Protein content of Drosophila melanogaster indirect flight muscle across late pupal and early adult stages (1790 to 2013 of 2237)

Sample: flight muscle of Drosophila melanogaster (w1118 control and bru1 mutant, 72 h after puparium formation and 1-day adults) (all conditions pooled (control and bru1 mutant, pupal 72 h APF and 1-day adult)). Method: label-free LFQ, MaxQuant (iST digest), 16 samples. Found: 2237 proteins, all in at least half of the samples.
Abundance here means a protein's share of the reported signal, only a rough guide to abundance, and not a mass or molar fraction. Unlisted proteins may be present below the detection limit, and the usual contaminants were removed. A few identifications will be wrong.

Symbol,Accession,Description,Share (ppm),Seen in
t,Q9W369,Beta-alanyl-dopamine/carcinine hydrolase,12,9/16
D1,P22058,Chromosomal protein D1,12,9/16
smp-30,Q9VFG5,Regucalcin,12,10/16
Ube4B,Q9VK44,Ubiquitin conjugation factor E4 B,12,8/16
Cpr97Eb,Q9VB81,Cuticular protein 97Eb,12,15/16
HmgD,Q05783,High mobility group protein D,12,11/16
Hsp67Ba,P05812,Heat shock protein 67B1,12,8/16
Cox11,Q9VMQ6,"Cytochrome c oxidase assembly protein COX11, mitochondrial",12,10/16
dMEMO,Q9VG04,Protein MEMO1,12,8/16
pain,Q9W0Y6,Transient receptor potential cation channel protein painless,12,12/16
Golgin245,Q9W1R3,Golgin-245,12,10/16
Dmel\CG3719,O76877,EG:132E8.3 protein,12,15/16
Galk,Q95U34,GH11113p,12,11/16
tral,M9PFB2,"Trailer hitch, isoform E",12,11/16
Dmel\CG11200,Q7K0F7,"Carbonyl reductase, isoform A",12,10/16
Atg3,Q9VVS6,Autophagy-related 3,12,8/16
Dmel\CG6984,Q7K1C3,"Enoyl-CoA hydratase domain-containing protein 3, mitochondrial",12,16/16
Dmel\CG42258,Q8SWS2,RE29468p,12,12/16
SLIRP2,Q9VHP3,GEO11133p1,12,15/16
tsu,Q9V535,RNA-binding protein 8A,12,13/16
Fitm2,Q9VRJ2,Acyl-coenzyme A diphosphatase FITM2,12,16/16
Amacr,Q9VIK0,"Alpha-methylacyl-CoA racemase, isoform A",12,10/16
Dmel\CG8067,Q7K1S1,"Arginine-hydroxylase NDUFAF5, mitochondrial",12,13/16
pic,Q9XYZ5,DNA damage-binding protein 1,12,10/16
Dmel\CG2076,Q9VZ34,RH72958p,11,11/16
Obp99a,Q9VAJ4,General odorant-binding protein 99a,11,8/16
Dmel\CG2915,Q0E9F9,Zinc carboxypeptidase A 1,11,8/16
Arf4,P40945,ADP ribosylation factor 4,11,8/16
PIP4K,Q8SXX1,"Phosphatidylinositol 5-phosphate 4-kinase, isoform A",11,11/16
Gfat1,E8NHS9,Glutamine--fructose-6-phosphate transaminase (isomerizing),11,9/16
RanGAP,Q9VIW3,Ran GTPase-activating protein,11,13/16
CycY,Q9VKF0,"Cyclin Y, isoform A",11,9/16
Dmel\CG8080,A0A0B4KF27,"NAD kinase 2, mitochondrial",11,14/16
Pvr,B6IDV6,"PDGF-and VEGF-receptor related, isoform G",11,15/16
AdSL,Q9VEP6,Adenylosuccinate lyase,11,12/16
BcDNA:RH34302,Q9VDL5,GEO09602p1,11,12/16
Surf4,O18405,Surfeit locus protein 4 homolog,11,8/16
Dmel\CG7071,Q8SXS0,RE40914p,11,12/16
Ddc,P05031,Aromatic-L-amino-acid decarboxylase,11,13/16
san,Q9NHD5,Probable N-acetyltransferase san,11,9/16
ND-MNLL,Q9W3N7,Complex I-MNLL,11,14/16
Cpr62Bb,Q9W078,"Cuticular protein 62Bb, isoform A",11,12/16
anon-EST:Posey113,M9PGD7,"Uncharacterized protein, isoform B",11,11/16
Uba2,Q7KUA4,SUMO-activating enzyme subunit,11,9/16
Dmel\CG10194,Q9VIV6,GH04973p,11,13/16
Dmel\CG2663,Q8I099,"Uncharacterized protein, isoform A",11,9/16
CIAPIN1,Q9V3Y2,Anamorsin homolog,11,8/16
eIF2Bbeta,O76863,EG:100G10.3 protein,11,12/16
Pxd,Q01603,Peroxidase,11,11/16
Cpr49Aa,A8DRW0,Cuticular protein 49Aa,11,11/16
EndoA,Q8T390,Endophilin-A,11,14/16
Dmel\CG3376,Q8MLP3,Sphingomyelin phosphodiesterase,11,9/16
Gk1,Q8IRJ9,Glycerol kinase,11,9/16
La,P40796,La protein homolog,11,12/16
mtSSB,P54622,"Single-stranded DNA-binding protein, mitochondrial",11,8/16
mRF1,Q9VK20,LD18447p,11,11/16
eIF2Balpha,Q9VAD4,eIF-2B GDP-GTP exchange factor subunit alpha,11,12/16
Ge-1,Q9VKK1,Enhancer of mRNA-decapping protein 4 homolog,11,13/16
Nmdmc,Q04448,"Bifunctional methylenetetrahydrofolate dehydrogenase/cyclohydrolase, mitochondrial",11,13/16
Cpsf6,Q9VSH4,Cleavage and polyadenylation specificity factor subunit 6,11,16/16
Sod3,Q7JR71,Extracellular superoxide dismutase [Cu-Zn],11,12/16
mrva,Q9VS47,Lysosomal dipeptide transporter MFSD1,11,10/16
Rab14,O18336,Ras-related protein Rab-14,11,12/16
Dbct,Q9VXY3,Dihydrolipoamide acetyltransferase component of pyruvate dehydrogenase complex,11,10/16
Gbp2,Q7K533,GH14572p,10,8/16
Lpin,E5DK16,Lipin isoform J,10,10/16
Mms19,Q95U54,MMS19 nucleotide excision repair protein,10,9/16
Acer,Q9VLJ6,Angiotensin-converting enzyme-related protein,10,13/16
emp,A0A0B4LGP3,"Epithelial membrane protein, isoform E",10,13/16
GstZ1,Q9VHD3,Probable maleylacetoacetate isomerase 1,10,10/16
Faf2,Q9VJ58,"Fas-associated factor 2, isoform A",10,14/16
Cbp53E,P41044,Calbindin-32,10,13/16
Lcp65Ag1/Lcp65Ag2,C0HL64,Larval cuticle protein 65Ag1,10,9/16
Snx6,Q9VLQ9,Sorting nexin,10,11/16
slf,Q8SZK9,HL04814p,10,14/16
Fatp3,Q9W185,"Fatty acid transport protein 3, isoform B",10,8/16
eIF2Bepsilon,Q9W541,eIF-2B GDP-GTP exchange factor subunit epsilon,10,12/16
Hacd2,Q9VJX8,Very-long-chain (3R)-3-hydroxyacyl-CoA dehydratase,10,13/16
Cftr,Q9VC63,"CF transmembrane conductance regulator, isoform A",10,12/16
Dmel\CG3663,Q9W127,Isochorismatase domain-containing protein 1,10,10/16
RtcB,Q9VIW7,RNA-splicing ligase RtcB homolog,10,9/16
Hrs,Q960X8,Hepatocyte growth factor-regulated tyrosine kinase substrate,10,10/16
CSN7,Q9V4S8,COP9 signalosome complex subunit 7,10,9/16
Osi19,Q6AWK7,"Osiris 19, isoform B",10,8/16
Ance-4,A1Z7M8,Angiotensin-converting enzyme,10,8/16
TM9SF4,Q9V3N6,Transmembrane 9 superfamily member,10,10/16
CG4646,A1Z9A2,UPF0587 protein CG4646,10,10/16
Dmel\CG5787,Q9VK59,LD23647p,9.9,12/16
su(r),Q9W374,Dihydropyrimidine dehydrogenase,9.9,8/16
CG5065,A1ZAI5,Putative fatty acyl-CoA reductase CG5065,9.9,15/16
Dmel\CG3505,Q8SX54,CLIP domain-containing serine protease,9.9,8/16
EMC3,Q9VKR0,ER membrane protein complex subunit 3,9.9,11/16
DCTN2-p50,Q7K2D2,Dynactin subunit 2,9.9,8/16
pr,P48611,6-pyruvoyl tetrahydrobiopterin synthase,9.9,8/16
Dmel\CG10565,Q9VP77,DnaJ homolog subfamily C member 2,9.9,9/16
Ipo9,Q9VGP4,Importin-9,9.8,8/16
Pgant7,Q8MV48,N-acetylgalactosaminyltransferase 7,9.8,8/16
janA,P20348,Sex-regulated protein janus-A,9.8,8/16
CG6316,Q8SZY9,LD47413p,9.8,12/16
Otud6,Q9VUN9,ubiquitinyl hydrolase 1,9.8,9/16
Dmel\CG4849,Q9VAX8,116 kDa U5 small nuclear ribonucleoprotein component,9.8,15/16
Dmel\CG15386,Q9VQ88,Ubiquinol-cytochrome-c reductase complex assembly factor 3,9.8,8/16
CG11978,Q9VHI9,"Uncharacterized protein, isoform A",9.8,8/16
Phm,O01404,Peptidylglycine alpha-hydroxylating monooxygenase,9.8,8/16
ringer,Q9VV43,Tubulin polymerization-promoting protein homolog,9.8,13/16
Dmel\CG9147,Q9VMI0,"Uncharacterized protein, isoform A",9.7,9/16
Dmel\CG6638,Q9VSL9,Butyryl-CoA dehydrogenase,9.7,8/16
Dmel\CG5618,Q9VPH6,LP10922p,9.6,12/16
Nup50,Q7K0D8,Nuclear pore complex protein Nup50,9.6,12/16
Dmel\CG4612,Q9W158,LD36772p,9.6,10/16
scramb2,Q9VZW1,Phospholipid scramblase,9.6,10/16
Dmel\CG12321,Q9VEC2,Proteasome assembly chaperone 2,9.5,9/16
PIG-B,Q9VZM5,GPI mannosyltransferase 3,9.5,15/16
CG10616,Q9VTX8,Protein odr-4 homolog,9.5,14/16
dPR72,A0A0B4LHF0,"Uncharacterized protein, isoform E",9.4,11/16
Vps35,Q7KVL7,Vacuolar protein sorting-associated protein 35,9.4,10/16
Arpc1,O97182,Actin-related protein 2/3 complex subunit,9.4,11/16
RhoL,Q24192,Ras-like GTP-binding protein RhoL,9.4,15/16
Cyp12c1,Q9VVR9,"Probable cytochrome P450 12c1, mitochondrial",9.4,12/16
alien,Q94899,COP9 signalosome complex subunit 2,9.3,9/16
Dmel\CG34206,A8DYL4,Uncharacterized protein,9.3,8/16
BcDNA:RH42907,Q8IQB7,MIP21654p,9.3,12/16
Dmel\CG17691,Q7PLE6,"2-oxoisovalerate dehydrogenase subunit beta, mitochondrial",9.3,10/16
Rgk1,A1ZBJ6,"Rad, Gem/Kir family member 1, isoform B",9.3,8/16
Dmel\CG13627,Q9VC50,"Uncharacterized protein, isoform A",9.3,8/16
Cpr51A,Q7JZW0,Cuticular protein 51A,9.2,9/16
Dmel\CG9257,Q9VIG0,Malectin domain-containing protein,9.2,9/16
Arts,Q9VV82,"Artemis, isoform A",9.2,8/16
CT28495,Q9VG23,GH22994p,9.2,13/16
Pbgs,Q9VTV9,Delta-aminolevulinic acid dehydratase,9.1,9/16
Porin2,Q9VKP2,GH26960p,9.1,8/16
Tmem186,Q059A4,Transmembrane protein 186,9,15/16
Stat92E,Q24151,Signal transducer and transcription activator,9,9/16
O-fut1,Q9V6X7,GDP-fucose protein O-fucosyltransferase 1,9,12/16
Dmel\CG13623,Q9VC65,"Iron-sulfur cluster assembly 2 homolog, mitochondrial",8.9,13/16
Septin2,P54359,Septin-2,8.9,13/16
Mdr49,Q00449,Multidrug resistance protein homolog 49,8.8,8/16
TSG101,Q9VVA7,Tumor suppressor protein 101,8.8,9/16
Cpr97Ea,A0A0B4KH84,"Cuticular protein 97Ea, isoform B",8.8,8/16
Dmel\CG9149,Q9W0H6,Acetyl-CoA acetyltransferase 2,8.8,11/16
Dmel\CG6910,Q9VTU9,Inositol oxygenase,8.8,8/16
Dmel\CG8128,Q9VXR9,FI03680p,8.8,13/16
FBgn 33734,Q7K4T8,LD23856p,8.8,8/16
Cpr76Bb,Q9VW03,Cuticular protein 76Bb,8.7,8/16
Daao1,Q7JZB1,RE49860p,8.7,8/16
Dmel\CG42713,M9MRN8,"Uncharacterized protein, isoform A",8.7,10/16
Irc,Q9VEP8,GH11385p,8.7,8/16
alph,Q9VAK1,"Alphabet, isoform A",8.7,8/16
GstE7,A1ZB72,Glutathione S transferase E7,8.7,10/16
Synd,Q9VDI1,LD46328p,8.7,12/16
kis,M9NEL3,"Kismet, isoform F",8.7,8/16
Dmel\CG8578,Q9VXN3,LD07988p,8.6,10/16
BcDNA:AT13707,A1Z8I8,"Uncharacterized protein, isoform E",8.6,8/16
Dmel\CG2064,A1Z729,NADP-retinol dehydrogenase,8.6,9/16
Dmel\CG7646,Q9VW66,"Uncharacterized protein, isoform A",8.6,11/16
sau,Q9VQ93,Golgi phosphoprotein 3 homolog sauron,8.6,10/16
Cul2,Q9V9R2,"Cullin 2, isoform A",8.6,14/16
Gp150,A0A0B4LGB0,"Gp150, isoform E",8.6,8/16
Acn,Q9VJ12,"Acinus, isoform A",8.5,11/16
TM9SF2,Q9VIK1,Transmembrane 9 superfamily member,8.5,10/16
nwk,X2JAU8,Protein nervous wreck,8.5,12/16
Dmel\CG6908,A0A0B4KG94,"Uncharacterized protein, isoform B",8.5,11/16
CG31915,Q8IPK4,Glycosyltransferase 25 family member,8.5,8/16
Pfdn1,Q9VMH8,GEO07746p1,8.4,9/16
EG:152A3.3,O46052,EG:152A3.3 protein,8.4,8/16
p38b,O61443,Mitogen-activated protein kinase p38b,8.4,11/16
S-Lap2,Q9VSM7,Cysteinylglycine-S-conjugate dipeptidase,8.4,8/16
anon-WO0172774.24,Q9Y114,UBX domain-containing protein 4,8.4,12/16
Dscam1,Q0E9H9,Cell adhesion molecule Dscam1,8.4,8/16
RhoGAP68F,Q9VTU3,Rho GTPase-activating protein 68F,8.4,8/16
GstE13,Q7JVI6,"Glutathione S transferase E13, isoform A",8.4,11/16
CG45078,C0HK94,Uncharacterized protein CG45078,8.4,14/16
DnaJ-1,Q24133,DnaJ protein homolog 1,8.3,8/16
Dmel\CG8607,Q9VS44,Uncharacterized protein,8.3,12/16
Mrm2,Q9VDT6,"rRNA methyltransferase 2, mitochondrial",8.3,9/16
Pfrx,Q0KHQ6,6-phosphofructo-2-kinase,8.3,8/16
ArfGAP3,M9PIL3,"ADP-ribosylation factor GTPase activating protein 3, isoform G",8.3,8/16
CG8399,Q8MSU3,Putative ferric-chelate reductase 1 homolog,8.3,14/16
RIC-3,E1JGP4,"RIC3 acetylcholine receptor chaperone, isoform M",8.3,10/16
fan,Q9VSD3,AT11025p,8.3,8/16
SmydA-7,Q5U179,RE22408p,8.3,9/16
PMP34,Q9VZD9,"Peroxisomal membrane protein 34, isoform A",8.2,10/16
stai,Q9GQR5,RH02809p,8.2,8/16
Hf,Q9VIQ4,GH03980p,8.2,8/16
CG18680,Q8MMC6,Fatty acyl-CoA reductase,8.2,10/16
fat-spondin,Q7KN04,F-spondin,8.1,8/16
Dmel\CG10914,Q8SZ15,RE23670p,8.1,13/16
Stam,Q9XTL2,Jak pathway signal transduction adaptor molecule,8.1,10/16
CG8745,Q9VU95,Alanine--glyoxylate aminotransferase 2-like,8.1,9/16
Idgf1,Q8MM24,Chitinase-like protein Idgf1,8.1,10/16
CG6043-RF,C6SUY0,IP16126p,8.1,10/16
Slimp,Q95T19,Serine--tRNA synthetase-like protein Slimp,8.1,10/16
Trabd,Q9VG01,RE12073p,8.1,11/16
bs13c01.y1,Q9VX02,Mitochondrial 18 kDa protein,8,14/16
Dmel\CG6230,Q9VKJ6,Cation-transporting ATPase,8,9/16
CT15890,Q9VV09,"Uncharacterized protein, isoform B",8,12/16
Zn72D,Q86BI3,"Zinc-finger protein at 72D, isoform B",8,8/16
Dmel\CG17996,Q9VJJ1,COX assembly mitochondrial protein,7.9,8/16
Dmel\CG6707,Q9VT68,"Phosphatidylinositol-4,5-bisphosphate 4-phosphatase",7.9,11/16
sds22,Q9VEK8,GH07711p,7.9,9/16
Snap25,P36975,Synaptosomal-associated protein 25,7.9,10/16
Nrx-IV,Q94887,Neurexin-4,7.9,9/16
GCS1,Q9VZ04,"Glucosidase 1, isoform B",7.8,9/16
Tom6,Q6IGW6,GEO13367p1,7.8,9/16
DmTOM1,M9PF36,"Uncharacterized protein, isoform C",7.8,10/16
825-Oak,Q8IQU7,825-Oak,7.8,8/16
flw,P48462,Serine/threonine-protein phosphatase beta isoform,7.8,12/16
Npc2g,Q9VA42,"Niemann-Pick type C-2g, isoform A",7.8,13/16
Ote,P20240,Otefin,7.7,9/16
CG10727,Q9VRR3,"Uncharacterized protein, isoform A",7.7,8/16
Arl1,P25160,ADP-ribosylation factor-like protein 1,7.7,14/16
pod1,A8JV09,Coronin,7.7,8/16
PAPLA1,Q9VLS7,LD21067p,7.7,8/16
CysRS-m,Q7K3P0,Cysteinyl-tRNA synthetase,7.7,9/16
Atx2,Q8SWR8,Ataxin-2 homolog,7.7,9/16
MFS14,Q8MRP7,Putative inorganic phosphate cotransporter,7.7,11/16
STUB1,Q9XYW6,Carboxy terminus of Hsp70-interacting protein,7.6,11/16
Pabp2,Q7KNF2,Polyadenylate-binding protein 2,7.6,8/16
alc,A1Z7Q8,"Alicorn, isoform A",7.6,10/16
Hmt-1,Q9VF20,Heavy metal tolerance factor 1,7.5,14/16
Scp2,O16158,Calcium-binding protein,7.5,10/16
Cp190,Q24478,Centrosome-associated zinc finger protein Cp190,7.5,9/16
HnRNP-K,E1JGN7,"Heterogeneous nuclear ribonucleoprotein K, isoform E",7.5,10/16
Dmel\CG9775,Q9VN39,RE74585p,7.5,12/16